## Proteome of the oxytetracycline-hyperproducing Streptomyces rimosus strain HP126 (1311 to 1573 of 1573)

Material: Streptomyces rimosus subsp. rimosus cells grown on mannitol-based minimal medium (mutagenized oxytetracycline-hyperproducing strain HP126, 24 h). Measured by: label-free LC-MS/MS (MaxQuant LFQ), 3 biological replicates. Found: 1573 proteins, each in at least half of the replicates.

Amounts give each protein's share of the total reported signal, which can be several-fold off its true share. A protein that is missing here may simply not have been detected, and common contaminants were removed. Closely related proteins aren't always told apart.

id	protein	abundance (ppm)	found in
SRIMR7_35935	Transcriptional regulator YqjI	32	3/3
SRIMR7_12880	MarR family protein	31	3/3
SRIMR7_22015	Ferredoxin--NADP reductase	31	3/3
SRIMR7_13780	Sec-independent protein translocase protein TatB	31	3/3
SRIMR7_11655	Glyoxylate/hydroxypyruvate reductase A	31	2/3
SRIMR7_12745	Polyketide synthase PksJ	31	2/3
SRIMR7_35800	Acetyl-coenzyme A synthetase	31	2/3
SRIMR7_11330	Glycerol-3-phosphate dehydrogenase	31	3/3
SRIMR7_17130	Transcriptional regulator BlaI	31	3/3
SRIMR7_10080	DUF7455 domain-containing protein	31	3/3
SRIMR7_22020	Octaprenyl-diphosphate synthase	31	3/3
SRIMR7_10120	ATP-dependent DNA helicase RecQ	30	3/3
SRIMR7_11115	SprT-like domain-containing protein	30	3/3
SRIMR7_20400	Precorrin-8X methylmutase	30	3/3
SRIMR7_10225	V8-like Glu-specific endopeptidase	30	3/3
SRIMR7_06365	Glutamate--cysteine ligase	30	2/3
SRIMR7_10450	Ribosomal protein S12 methylthiotransferase RimO	30	3/3
SRIMR7_34475	Ribosomal RNA small subunit methyltransferase B	30	2/3
SRIMR7_31725	NADP-dependent fatty aldehyde dehydrogenase	30	3/3
SRIMR7_26995	Enhanced intracellular survival protein	30	3/3
SRIMR7_01385	Biotin biosynthesis cytochrome P450	29	3/3
SRIMR7_00815	SnoaL-like polyketide cyclase	29	2/3
SRIMR7_17150	Nicotinate-nucleotide pyrophosphorylase [carboxylating]	29	3/3
SRIMR7_12620	Release factor glutamine methyltransferase	29	3/3
SRIMR7_01135	phage T7 F exclusion suppressor FxsA	29	2/3
SRIMR7_25370	Cell division protein FtsX	29	3/3
SRIMR7_08460	N-acetylglucosaminyl-diphospho-decaprenol L-rhamnosyltransferase	29	2/3
SRIMR7_21105	DUF3073 domain-containing protein	29	3/3
SRIMR7_08310	Phosphoadenosine phosphosulfate reductase	29	3/3
SRIMR7_08550	DUF3558 domain-containing protein	29	3/3
SRIMR7_17600	Linear gramicidin synthase subunit B	29	2/3
SRIMR7_22100	NADH-quinone oxidoreductase subunit C 1	29	3/3
SRIMR7_27630	Putative restriction endonuclease domain-containing protein	29	3/3
SRIMR7_33305	Atrazine chlorohydrolase	29	3/3
SRIMR7_31320	mycothiol-dependent maleylpyruvate isomerase	29	2/3
SRIMR7_08730	NADH peroxidase	28	3/3
SRIMR7_15235	ATP-dependent Clp protease ATP-binding subunit ClpC1	28	3/3
SRIMR7_20355	Precorrin-4 C(11)-methyltransferase	28	2/3
SRIMR7_40300	putative isomerase YddE	28	2/3
SRIMR7_33210	Phosphoserine phosphatase 1	28	3/3
SRIMR7_33855	Acetylglutamate kinase	28	2/3
SRIMR7_14900	DNA-binding protein	28	3/3
SRIMR7_33180	Uncharacterized protein	28	3/3
SRIMR7_30640	Laccase domain protein YfiH	28	2/3
SRIMR7_27585	Trans,polycis-polyprenyl diphosphate synthase ((2Z,6E)-farnesyl diphosphate specific)	28	3/3
SRIMR7_22025	Outer membrane lipoprotein carrier protein LolA	27	3/3
SRIMR7_40040	Dimodular nonribosomal peptide synthase	27	3/3
SRIMR7_34260	putative peptidyl-prolyl cis-trans isomerase	27	3/3
SRIMR7_24360	Ribosomal RNA small subunit methyltransferase A	27	3/3
SRIMR7_14840	Transcriptional regulatory protein AfsQ1	27	3/3
SRIMR7_13045	Inner membrane amino-acid ABC transporter permease protein YecS	27	2/3
SRIMR7_16105	DNA 3'-5' helicase	27	3/3
SRIMR7_34265	putative metallo-hydrolase	26	2/3
SRIMR7_36140	Putative oxidoreductase YceM	26	3/3
SRIMR7_41255	CCHC-type domain-containing protein	26	3/3
SRIMR7_26280	Methylmalonyl-CoA carboxyltransferase 12S subunit	26	3/3
SRIMR7_18010	anaerobic benzoate catabolism transcriptional regulator	26	2/3
SRIMR7_27700	Levodione reductase	26	2/3
SRIMR7_15280	Transcriptional regulatory protein LiaR	26	3/3
SRIMR7_04650	Putative O-methyltransferase	26	3/3
SRIMR7_16440	General stress protein 69	26	2/3
SRIMR7_01590	Carboxymethylenebutenolidase	25	2/3
SRIMR7_24000	Large-conductance mechanosensitive channel	25	3/3
SRIMR7_00540	Signal transduction histidine-protein kinase BarA	25	3/3
SRIMR7_27140	Major membrane protein I	25	2/3
SRIMR7_07345	zeta-carotene-forming phytoene desaturase	25	3/3
SRIMR7_21325	YDG/SRA domain protein	25	3/3
SRIMR7_14905	Hypervirulence associated protein TUDOR domain-containing protein	25	3/3
SRIMR7_13240	Zn-finger in ubiquitin-hydrolases and other protein	24	3/3
SRIMR7_09930	Inositol-1-monophosphatase	24	2/3
SRIMR7_32065	Phosphoserine phosphatase	24	2/3
SRIMR7_12140	1,4-alpha-glucan branching enzyme GlgB	24	3/3
SRIMR7_06115	Glutamine--fructose-6-phosphate aminotransferase [isomerizing]	24	3/3
SRIMR7_28510	GmrSD restriction endonucleases C-terminal domain-containing protein	24	2/3
SRIMR7_07500	VCBS repeat-containing protein	24	3/3
SRIMR7_24995	Beta-monoglucosyldiacylglycerol synthase	24	3/3
SRIMR7_24350	putative deoxyribonuclease YcfH	24	2/3
SRIMR7_09825	Trk system potassium uptake protein TrkA	23	2/3
SRIMR7_20395	Precorrin-2 C(20)-methyltransferase	23	3/3
SRIMR7_29540	DNA primase/polymerase bifunctional N-terminal domain-containing protein	23	2/3
SRIMR7_09030	Arginine deiminase	23	3/3
SRIMR7_22205	Aminodeoxyfutalosine deaminase	23	2/3
SRIMR7_33955	putative acetyltransferase	23	2/3
SRIMR7_07105	4-phosphopantetheinyl transferase sfp	23	2/3
SRIMR7_31100	oxidative stress defense protein	23	2/3
SRIMR7_00730	4-hydroxy-tetrahydrodipicolinate synthase	23	2/3
SRIMR7_30975	3-oxoacyl-[acyl-carrier-protein] reductase FabG	23	3/3
SRIMR7_33810	HTH-type transcriptional regulator RutR	22	3/3
SRIMR7_01720	4-demethylrebeccamycin synthase	22	2/3
SRIMR7_36305	RNA polymerase sigma factor SigF	22	2/3
SRIMR7_41485	Diacetyl reductase [(S)-acetoin forming]	22	3/3
SRIMR7_22550	tRNA threonylcarbamoyladenosine biosynthesis protein TsaB	22	3/3
SRIMR7_16570	Transcriptional regulatory protein YycF	22	3/3
SRIMR7_05030	Glutamate--cysteine ligase GshA	22	3/3
SRIMR7_32015	Putative modulator of DNA gyrase	22	3/3
SRIMR7_27765	3-oxoacyl-[acyl-carrier-protein] reductase FabG	22	2/3
SRIMR7_38230	Glycerol-3-phosphate regulon repressor	21	3/3
SRIMR7_15125	Thermophilic serine proteinase precursor	21	3/3
SRIMR7_05840	Glycerol-1-phosphate dehydrogenase	21	3/3
SRIMR7_03515	Respiratory nitrate reductase 1 beta chain	21	2/3
SRIMR7_19780	DNA-binding protein	21	2/3
SRIMR7_33400	Ferredoxin	21	2/3
SRIMR7_06535	Non-hemolytic phospholipase C precursor	21	3/3
SRIMR7_34705	Uncharacterized protein	21	3/3
SRIMR7_19635	Secreted protein	21	3/3
SRIMR7_30700	Phospholipase D precursor	20	3/3
SRIMR7_27410	Nitronate monooxygenase	20	2/3
SRIMR7_04570	ski2-like helicase	20	3/3
SRIMR7_11795	L-glyceraldehyde 3-phosphate reductase	20	2/3
SRIMR7_04000	3-demethylubiquinone-9 3-methyltransferase	20	2/3
SRIMR7_24330	Uncharacterized protein	20	3/3
SRIMR7_39905	Carboxylesterase NlhH	20	3/3
SRIMR7_11480	Roadblock/LC7 domain protein	19	2/3
SRIMR7_42560	Helicase associated domain protein	19	3/3
SRIMR7_38240	Erythromycin esterase	19	3/3
SRIMR7_19130	Copper chaperone PCu(A)C	19	2/3
SRIMR7_27415	Ribosomal RNA small subunit methyltransferase E	19	3/3
SRIMR7_19030	ScoMcrA-like SRA domain-containing protein	19	2/3
SRIMR7_01950	Acetyltransferase (GNAT) family protein	19	2/3
SRIMR7_17345	UPF0145 protein SRIMR7_17345	19	3/3
SRIMR7_11765	Cobalamin-independent synthase, Catalytic domain	19	3/3
SRIMR7_28300	General stress protein 16U	19	2/3
SRIMR7_26815	Carbon monoxide dehydrogenase small chain	19	3/3
SRIMR7_13370	Ribonucleoside-diphosphate reductase subunit beta	19	3/3
SRIMR7_16550	Response regulator MprA	19	2/3
SRIMR7_20085	putative N-acetyltransferase YjaB	18	3/3
SRIMR7_33565	Levodione reductase	18	2/3
SRIMR7_37255	Alkaline phosphatase D precursor	18	3/3
SRIMR7_21480	Uroporphyrinogen-III C-methyltransferase	18	2/3
SRIMR7_25935	Phosphonoacetaldehyde hydrolase	18	2/3
SRIMR7_14935	Membrane lipoprotein TmpC precursor	18	3/3
SRIMR7_32500	DNA primase	18	2/3
SRIMR7_14695	Penicillin-binding protein A	18	3/3
SRIMR7_19155	Sugar phosphatase YidA	18	2/3
SRIMR7_32570	DUF1684 domain-containing protein	18	3/3
SRIMR7_05820	Teichoic acids export ATP-binding protein TagH	18	2/3
SRIMR7_05440	Phosphoserine phosphatase RsbP	18	3/3
SRIMR7_30370	DUF5304 domain-containing protein	18	2/3
SRIMR7_39965	argininosuccinate lyase	18	2/3
SRIMR7_18185	Guanine deaminase	18	2/3
SRIMR7_13550	putative protein kinase UbiB	18	2/3
SRIMR7_33820	Hca operon transcriptional activator	17	2/3
SRIMR7_30580	Ribosomal RNA small subunit methyltransferase H	17	2/3
SRIMR7_02270	Anaerobic glycerol-3-phosphate dehydrogenase subunit C	17	3/3
SRIMR7_26470	Inositol 2-dehydrogenase	17	3/3
SRIMR7_31250	Uncharacterized protein	17	2/3
SRIMR7_17260	Glycine betaine/carnitine/choline transport ATP-binding protein OpuCA	17	2/3
SRIMR7_18075	Methyltransferase domain protein	17	2/3
SRIMR7_11475	sensory histidine kinase CreC	17	3/3
SRIMR7_13225	N-acetylmuramoyl-L-alanine amidase	17	3/3
SRIMR7_18785	Transglutaminase-activating metalloprotease inhibitor precursor	16	2/3
SRIMR7_16820	Copper-sensing transcriptional repressor CsoR	16	2/3
SRIMR7_36950	Tyrocidine synthase 3	16	3/3
SRIMR7_01380	Phenolphthiocerol synthesis polyketide synthase type I Pks15/1	16	2/3
SRIMR7_08820	Carbohydrate ABC transporter, N-acetylglucosamine/diacetylchitobiose-binding protein	16	2/3
SRIMR7_24975	Putative transcriptional regulator YvhJ	16	2/3
SRIMR7_16120	Helicase IV	16	3/3
SRIMR7_08320	Sulfate adenylyltransferase subunit 2	16	2/3
SRIMR7_08490	Phosphotransferase enzyme family protein	16	2/3
SRIMR7_34490	Guanyl-specific ribonuclease Sa	16	3/3
SRIMR7_02500	S-adenosyl methyltransferase	16	2/3
SRIMR7_20735	Pyridoxamine 5-phosphate oxidase	16	3/3
SRIMR7_12970	Transcriptional regulator YqjI	16	3/3
SRIMR7_06120	Fructose-bisphosphate aldolase	16	2/3
SRIMR7_25160	ATPase family associated with various cellular activities (AAA)	15	2/3
SRIMR7_32220	Periplasmic binding protein	15	2/3
SRIMR7_12430	putative GTPase	15	2/3
SRIMR7_11280	Phosphopantetheine adenylyltransferase	15	2/3
SRIMR7_16620	DsrE/DsrF-like family protein	15	2/3
SRIMR7_39995	Tyrocidine synthase 3	15	3/3
SRIMR7_30030	Octanoyltransferase	15	3/3
SRIMR7_35110	putative HTH-type transcriptional regulator YgaV	15	3/3
SRIMR7_16860	HTH cro/C1-type domain-containing protein	15	2/3
SRIMR7_10710	DUF503 domain-containing protein	14	2/3
SRIMR7_00910	Linear gramicidin synthase subunit B	14	2/3
SRIMR7_18130	DNA polymerase III subunit tau	14	2/3
SRIMR7_21135	ATP-dependent RNA helicase HrpB	14	2/3
SRIMR7_05330	Mycothiol-dependent maleylpyruvate isomerase metal-binding domain-containing protein	14	3/3
SRIMR7_16155	Uncharacterized protein	14	2/3
SRIMR7_13670	Dihydrolipoyllysine-residue acetyltransferase component of acetoin cleaving system	14	3/3
SRIMR7_05780	4-hydroxy-3-methylbut-2-en-1-yl diphosphate synthase	14	2/3
SRIMR7_26235	HTH-type transcriptional regulator CdhR	14	2/3
SRIMR7_42150	NAD binding domain of 6-phosphogluconate dehydrogenase	14	2/3
SRIMR7_14965	putative glycosyltransferase EpsJ	14	3/3
SRIMR7_25470	UDP-N-acetylglucosamine 1-carboxyvinyltransferase 1	14	3/3
SRIMR7_34085	DSBA-like thioredoxin domain protein	14	2/3
SRIMR7_31935	SURF1 family protein	14	3/3
SRIMR7_17580	Ribosomal RNA large subunit methyltransferase M	14	2/3
SRIMR7_24830	8-oxoguanine deaminase	14	3/3
SRIMR7_15510	ATP-dependent DNA helicase UvrD1	13	2/3
SRIMR7_07760	DUF732 domain-containing protein	13	2/3
SRIMR7_20095	DUF5753 domain-containing protein	13	3/3
SRIMR7_11335	1-acyl-sn-glycerol-3-phosphate acyltransferase	13	2/3
SRIMR7_16420	YbjN domain-containing protein	13	2/3
SRIMR7_14015	Glutathione transport system permease protein GsiD	13	2/3
SRIMR7_12020	Putative L,D-transpeptidase LppS precursor	13	2/3
SRIMR7_21980	NADH-quinone oxidoreductase subunit M	13	2/3
SRIMR7_14145	Putrescine importer PuuP	13	3/3
SRIMR7_18260	General stress protein 16U	13	2/3
SRIMR7_27480	Magnesium and cobalt efflux protein CorC	13	3/3
SRIMR7_07075	DUF5107 domain-containing protein	13	3/3
SRIMR7_32205	SpoOJ or ParA or ParB or repB family protein	13	2/3
SRIMR7_11685	Integral membrane protein	13	3/3
SRIMR7_32120	Uncharacterized protein	12	2/3
SRIMR7_41870	Chromosome-partitioning protein Spo0J	12	2/3
SRIMR7_31820	Cob(I)yrinic acid a,c-diamide adenosyltransferase	12	3/3
SRIMR7_36910	Gramicidin S synthase 2	12	3/3
SRIMR7_13705	short chain dehydrogenase	12	2/3
SRIMR7_35855	DUF881 domain-containing protein	12	2/3
SRIMR7_32830	3-succinoylsemialdehyde-pyridine dehydrogenase	12	2/3
SRIMR7_07960	putative Mg(2+) transport ATPase	11	2/3
SRIMR7_29545	DUF8094 domain-containing protein	11	3/3
SRIMR7_26980	GABA permease	11	3/3
SRIMR7_25895	Ureidoglycolate lyase	11	2/3
SRIMR7_34180	Phosphatidylinositol mannoside acyltransferase	11	3/3
SRIMR7_12035	Putative multidrug export ATP-binding/permease protein	11	2/3
SRIMR7_28500	DoxX	11	2/3
SRIMR7_42405	Bacterial regulatory protein, LuxR family	11	2/3
SRIMR7_05850	Bifunctional IPC transferase and DIPP synthase	11	2/3
SRIMR7_27120	Stage V sporulation protein D	11	2/3
SRIMR7_26880	Putative acyl-[acyl-carrier-protein] desaturase desA1	11	3/3
SRIMR7_41565	N-acetyltransferase domain-containing protein	10	2/3
SRIMR7_31375	Thiamine-binding protein domain-containing protein	10	2/3
SRIMR7_10085	Trypsin	10	3/3
SRIMR7_31720	Acetate operon repressor	10	3/3
SRIMR7_14845	Sensor histidine kinase MtrB	10	2/3
SRIMR7_20870	RloB domain-containing protein	10	3/3
SRIMR7_39695	Lipoprotein	10	2/3
SRIMR7_25180	Methylthioribose-1-phosphate isomerase	10	2/3
SRIMR7_30415	6-phosphofructokinase 1	10	2/3
SRIMR7_09430	Secreted protein	10	2/3
SRIMR7_05755	GDSL-like Lipase/Acylhydrolase	9.9	2/3
SRIMR7_17390	Glutamate decarboxylase	9.9	3/3
SRIMR7_12720	3-oxoacyl-[acyl-carrier-protein] synthase 3	9.8	2/3
SRIMR7_28495	Copper/zinc superoxide dismutase (SODC)	9.3	3/3
SRIMR7_17190	Transcriptional regulatory protein DegU	9.2	2/3
SRIMR7_23030	UTRA domain protein	9.1	2/3
SRIMR7_27185	Glutamate 5-kinase	8.8	2/3
SRIMR7_34690	Glyoxalase-like domain protein	8.6	2/3
SRIMR7_17205	NADH-quinone oxidoreductase subunit 4	8.5	2/3
SRIMR7_42260	Ribbon-helix-helix protein, copG family	8.4	2/3
SRIMR7_14530	Putative restriction endonuclease domain-containing protein	8.4	2/3
SRIMR7_27295	Secreted protein	8.3	3/3
SRIMR7_03745	Nucleoid-associated protein EspR	8.2	2/3
SRIMR7_01190	Threonine synthase	8.2	2/3
SRIMR7_01300	Cytolethal distending toxin subunit B precursor	8.1	2/3
SRIMR7_19895	FMN-dependent NADH-azoreductase	8	2/3
SRIMR7_11345	2-phospho-L-lactate guanylyltransferase	8	2/3
SRIMR7_19755	DUF3566 domain-containing protein	7.8	2/3
SRIMR7_30220	Quinolinate synthase A	7.8	2/3
SRIMR7_21715	Cytochrome c biogenesis protein CcsA	7.6	2/3
SRIMR7_19490	D-alanyl-D-alanine carboxypeptidase precursor	7.6	2/3
SRIMR7_36705	NADPH-dependent FMN reductase	7.4	2/3
SRIMR7_30550	DUF3040 domain-containing protein	7.3	3/3
SRIMR7_15150	Inner membrane protein YhjD	6.9	2/3
SRIMR7_33560	NAD/NADP-dependent betaine aldehyde dehydrogenase	6.8	2/3
SRIMR7_32595	Transglutaminase-activating metalloprotease inhibitor precursor	6.8	3/3
SRIMR7_26070	Acylamidase	6.4	3/3
SRIMR7_17055	A/G-specific adenine glycosylase	6.3	2/3
SRIMR7_31275	DUF1697 domain-containing protein	6.2	2/3
SRIMR7_37670	PE-PGRS family protein	6.1	2/3
SRIMR7_06515	Tetratricopeptide repeat protein 38	6	2/3
SRIMR7_34715	Low specificity L-threonine aldolase	5.5	2/3